Pseudomonas putida Enzyme of the glyoxalase family (PP_4040)

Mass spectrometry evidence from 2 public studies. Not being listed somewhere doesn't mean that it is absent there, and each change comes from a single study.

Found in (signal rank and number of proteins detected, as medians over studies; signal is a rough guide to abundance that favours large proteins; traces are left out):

- cultured cells	rank 2000 of 3200 (2 studies, 1800 to 2200)

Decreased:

- Pseudomonas putida KT2440 cells | 0.5 uM PQQ vs DMSO, start-phase culture | 1.9-fold (n=4)
- Pseudomonas putida KT2440 cells | 50 uM PQQ vs DMSO, start-phase culture | 2.6-fold (n=4)